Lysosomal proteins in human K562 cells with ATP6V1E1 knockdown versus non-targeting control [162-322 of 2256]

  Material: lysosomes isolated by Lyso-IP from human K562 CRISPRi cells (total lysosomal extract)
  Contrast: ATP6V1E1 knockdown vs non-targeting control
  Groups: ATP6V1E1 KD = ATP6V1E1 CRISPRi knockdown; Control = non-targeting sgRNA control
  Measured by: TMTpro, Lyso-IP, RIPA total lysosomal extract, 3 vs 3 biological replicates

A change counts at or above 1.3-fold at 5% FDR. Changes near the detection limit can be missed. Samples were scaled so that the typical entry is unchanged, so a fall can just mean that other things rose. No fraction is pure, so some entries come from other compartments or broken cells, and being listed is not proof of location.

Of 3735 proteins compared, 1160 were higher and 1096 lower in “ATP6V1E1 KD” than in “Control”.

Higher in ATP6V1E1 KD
gene,protein name,fold,same direction in
NRSN2,Neurensin-2,3.8-fold,3/3
PJA2,E3 ubiquitin-protein ligase Praja-2,3.8-fold,3/3
TFPI,Tissue factor pathway inhibitor,3.7-fold,3/3
LSS,Lanosterol synthase,3.7-fold,3/3
LGR4,Leucine-rich repeat-containing G-protein coupled receptor 4,3.7-fold,3/3
GP1BB,Platelet glycoprotein Ib beta chain,3.7-fold,3/3
NDRG2,Protein NDRG2,3.7-fold,3/3
F11R,Junctional adhesion molecule A,3.7-fold,3/3
CFAP100,Cilia- and flagella-associated protein 100,3.7-fold,3/3
FGFR3,Fibroblast growth factor receptor 3,3.7-fold,3/3
TSPAN14,Tetraspanin-14,3.7-fold,3/3
IL2RG,Cytokine receptor common subunit gamma,3.6-fold,3/3
RABAC1,Prenylated Rab acceptor protein 1,3.6-fold,3/3
DDR1,Epithelial discoidin domain-containing receptor 1,3.6-fold,3/3
SEC16A,Protein transport protein Sec16A,3.6-fold,3/3
FAM234B,Protein FAM234B,3.6-fold,3/3
CHST11,Carbohydrate sulfotransferase 11,3.6-fold,3/3
BST2,Bone marrow stromal antigen 2,3.6-fold,3/3
MPZL1,Myelin protein zero-like protein 1,3.5-fold,3/3
MXRA8,Matrix remodeling-associated protein 8,3.5-fold,3/3
DLK1,Protein delta homolog 1,3.5-fold,3/3
TGFB1,Transforming growth factor beta-1 proprotein,3.5-fold,3/3
NDFIP2,NEDD4 family-interacting protein 2,3.5-fold,3/3
WBP2,WW domain-binding protein 2,3.5-fold,3/3
AHCYL1,S-adenosylhomocysteine hydrolase-like protein 1,3.5-fold,3/3
VAMP3,Vesicle-associated membrane protein 3,3.5-fold,3/3
IFNAR1,Interferon alpha/beta receptor 1,3.5-fold,3/3
IL13RA1,Interleukin-13 receptor subunit alpha-1,3.5-fold,3/3
CD37,Leukocyte antigen CD37,3.4-fold,3/3
VOPP1,WW domain binding protein VOPP1,3.4-fold,3/3
PLTP,Phospholipid transfer protein,3.4-fold,3/3
PCSK9,Proprotein convertase subtilisin/kexin type 9,3.4-fold,3/3
RHD,Blood group Rh(D) polypeptide,3.4-fold,3/3
FGFR4,Fibroblast growth factor receptor 4,3.4-fold,3/3
SERPINF1,Pigment epithelium-derived factor,3.4-fold,3/3
IFNGR2,Interferon gamma receptor 2,3.3-fold,3/3
TMEM185B,Transmembrane protein 185B,3.3-fold,3/3
AHCYL2,Adenosylhomocysteinase 3,3.3-fold,3/3
IDI1,Isopentenyl-diphosphate Delta-isomerase 1,3.3-fold,3/3
NETO2,Neuropilin and tolloid-like protein 2,3.3-fold,3/3
TFG,Protein TFG,3.3-fold,3/3
CHML,Rab proteins geranylgeranyltransferase component A 2,3.3-fold,3/3
C4A,Complement C4-A,3.3-fold,3/3
CEMIP2,Cell surface hyaluronidase CEMIP2,3.3-fold,3/3
LDHA,L-lactate dehydrogenase A chain,3.2-fold,3/3
ATG4A,Cysteine protease ATG4A,3.2-fold,3/3
CD320,CD320 antigen,3.2-fold,3/3
TMEM87B,Transmembrane protein 87B,3.2-fold,3/3
ADIPOR1,Adiponectin receptor protein 1,3.2-fold,3/3
HSPG2,Basement membrane-specific heparan sulfate proteoglycan core protein,3.2-fold,3/3
SGMS1,Phosphatidylcholine:ceramide cholinephosphotransferase 1,3.2-fold,3/3
C3,Complement C3,3.2-fold,3/3
YIPF3,Protein YIPF3,3.2-fold,3/3
TMUB1,Transmembrane and ubiquitin-like domain-containing protein 1,3.2-fold,3/3
TBC1D15,TBC1 domain family member 15,3.1-fold,3/3
BAG3,BAG family molecular chaperone regulator 3,3.1-fold,3/3
CD151,CD151 antigen,3.1-fold,3/3
TGOLN2,Trans-Golgi network integral membrane protein 2,3.1-fold,3/3
GAL,Galanin peptides,3.1-fold,3/3
LDLRAD3,Low-density lipoprotein receptor class A domain-containing protein 3,3.1-fold,3/3
ENTPD7,Ectonucleoside triphosphate diphosphohydrolase 7,3.1-fold,3/3
SERINC3,Serine incorporator 3,3.1-fold,3/3
IGSF8,Immunoglobulin superfamily member 8,3.1-fold,3/3
IFNGR1,Interferon gamma receptor 1,3.1-fold,3/3
PEX1,Peroxisomal ATPase PEX1,3.1-fold,3/3
VASN,Vasorin,3.1-fold,3/3
IGSF3,Immunoglobulin superfamily member 3,3.1-fold,3/3
LRP10,Low-density lipoprotein receptor-related protein 10,3-fold,3/3
FDPS,Farnesyl pyrophosphate synthase,3-fold,3/3
NDFIP1,NEDD4 family-interacting protein 1,3-fold,3/3
CELSR2,Cadherin EGF LAG seven-pass G-type receptor 2,3-fold,3/3
NDRG3,Protein NDRG3,3-fold,3/3
TSPAN4,Tetraspanin-4,3-fold,3/3
CHIC2,Cysteine-rich hydrophobic domain-containing protein 2,3-fold,3/3
BMPR2,Bone morphogenetic protein receptor type-2,3-fold,3/3
TOM1L1,TOM1-like protein 1,3-fold,3/3
MAVS,Mitochondrial antiviral-signaling protein,3-fold,3/3
RELN,Reelin,3-fold,3/3
TNFRSF1B,Tumor necrosis factor receptor superfamily member 1B,3-fold,3/3
ITFG1,T-cell immunomodulatory protein,3-fold,3/3

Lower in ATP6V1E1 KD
gene,protein,fold,same direction in
H1-5,Histone H1.5,3.5-fold,3/3
LIN7A,Protein lin-7 homolog A,3.5-fold,3/3
GUSB,Beta-glucuronidase,3.5-fold,3/3
ACTN4,Alpha-actinin-4,3.5-fold,3/3
WDR83,WD repeat domain-containing protein 83,3.4-fold,3/3
DDX10,Probable ATP-dependent RNA helicase DDX10,3.4-fold,3/3
MACROH2A1,Core histone macro-H2A.1,3.4-fold,3/3
EFHD2,EF-hand domain-containing protein D2,3.4-fold,3/3
PDCD11,Protein RRP5 homolog,3.4-fold,3/3
PALS2,Protein PALS2,3.4-fold,3/3
NOC4L,Nucleolar complex protein 4 homolog,3.4-fold,3/3
POTEF,POTE ankyrin domain family member F,3.4-fold,3/3
ARFGEF3,Brefeldin A-inhibited guanine nucleotide-exchange protein 3,3.4-fold,3/3
NOP2,28S rRNA (cytosine(4447)-C(5))-methyltransferase,3.4-fold,3/3
IQGAP2,Ras GTPase-activating-like protein IQGAP2,3.4-fold,3/3
DNASE2,Deoxyribonuclease-2-alpha,3.4-fold,3/3
ACTG1,"Actin, cytoplasmic 2",3.3-fold,3/3
MYBBP1A,Myb-binding protein 1A,3.3-fold,3/3
DBN1,Drebrin,3.3-fold,3/3
LIN7C,Protein lin-7 homolog C,3.3-fold,3/3
PSAP,Prosaposin,3.3-fold,3/3
TPM1,Tropomyosin alpha-1 chain,3.3-fold,3/3
HEXB,Beta-hexosaminidase subunit beta,3.3-fold,3/3
CBX3,Chromobox protein homolog 3,3.3-fold,3/3
DDX21,Nucleolar RNA helicase 2,3.2-fold,3/3
CLN5,Bis(monoacylglycero)phosphate synthase CLN5,3.2-fold,3/3
ACTA2,"Actin, aortic smooth muscle",3.2-fold,3/3
RECQL4,ATP-dependent DNA helicase Q4,3.2-fold,3/3
URB2,Unhealthy ribosome biogenesis protein 2 homolog,3.2-fold,3/3
PLBD1,Phospholipase B-like 1,3.2-fold,3/3
H3C15,Histone H3.2,3.2-fold,3/3
RRP1B,Ribosomal RNA processing protein 1 homolog B,3.2-fold,3/3
MAN2B2,Epididymis-specific alpha-mannosidase,3.2-fold,3/3
GNS,N-acetylglucosamine-6-sulfatase,3.2-fold,3/3
CDK5RAP2,CDK5 regulatory subunit-associated protein 2,3.1-fold,3/3
UBTF,Nucleolar transcription factor 1,3.1-fold,3/3
SELENOH,Selenoprotein H,3.1-fold,3/3
ZNF326,DBIRD complex subunit ZNF326,3.1-fold,3/3
GLUL,Glutamine synthetase,3.1-fold,3/3
ACTN3,Alpha-actinin-3,3.1-fold,3/3
LAS1L,Ribosomal biogenesis protein LAS1L,3.1-fold,3/3
CTSA,Lysosomal protective protein,3.1-fold,3/3
SPOUT1,28S rRNA (uridine-N(3))-methyltransferase,3.1-fold,3/3
SPTAN1,"Spectrin alpha chain, non-erythrocytic 1",3-fold,3/3
NES,Nestin,3-fold,3/3
MANBA,Beta-mannosidase,3-fold,3/3
LLGL2,LLGL scribble cell polarity complex component 2,3-fold,3/3
DHX35,Probable ATP-dependent RNA helicase DHX35,3-fold,3/3
DLG1,Disks large homolog 1,3-fold,3/3
ARGLU1,Arginine and glutamate-rich protein 1,3-fold,3/3
H1-10,Histone H1.10,3-fold,3/3
MAN2B1,Lysosomal alpha-mannosidase,3-fold,3/3
SPI1,Transcription factor PU.1,3-fold,3/3
TRIM21,E3 ubiquitin-protein ligase TRIM21,3-fold,3/3
TAF15,TATA-binding protein-associated factor 2N,3-fold,3/3
RSL1D1,Ribosomal L1 domain-containing protein 1,2.9-fold,3/3
SNAP91,Clathrin coat assembly protein AP180,2.9-fold,3/3
AIDA,"Axin interactor, dorsalization-associated protein",2.9-fold,3/3
POTEE,POTE ankyrin domain family member E,2.9-fold,3/3
ACP5,Tartrate-resistant acid phosphatase type 5,2.9-fold,3/3
ARSA,Arylsulfatase A,2.9-fold,3/3
UHRF1,E3 ubiquitin-protein ligase UHRF1,2.9-fold,3/3
DDX24,ATP-dependent RNA helicase DDX24,2.9-fold,3/3
ERH,Enhancer of rudimentary homolog,2.9-fold,3/3
SPTBN4,"Spectrin beta chain, non-erythrocytic 4",2.9-fold,3/3
HNRNPH3,Heterogeneous nuclear ribonucleoprotein H3,2.9-fold,3/3
HIP1,Huntingtin-interacting protein 1,2.9-fold,3/3
GALNS,N-acetylgalactosamine-6-sulfatase,2.9-fold,3/3
ABT1,Activator of basal transcription 1,2.9-fold,3/3
SMCHD1,Structural maintenance of chromosomes flexible hinge domain-containing protein 1,2.9-fold,3/3
NKAP,NF-kappa-B-activating protein,2.8-fold,3/3
CPQ,Carboxypeptidase Q,2.8-fold,3/3
RBMX2,"RNA-binding motif protein, X-linked 2",2.8-fold,3/3
BAZ1B,Tyrosine-protein kinase BAZ1B,2.8-fold,3/3
SIPA1,Signal-induced proliferation-associated protein 1,2.8-fold,3/3
DDX51,ATP-dependent RNA helicase DDX51,2.8-fold,3/3
GPATCH1,G patch domain-containing protein 1,2.8-fold,3/3
FARP2,"FERM, ARHGEF and pleckstrin domain-containing protein 2",2.8-fold,3/3
CCDC106,Coiled-coil domain-containing protein 106,2.8-fold,3/3
NSD3,Histone-lysine N-methyltransferase NSD3,2.8-fold,3/3
ATG4C,Cysteine protease ATG4C,2.8-fold,3/3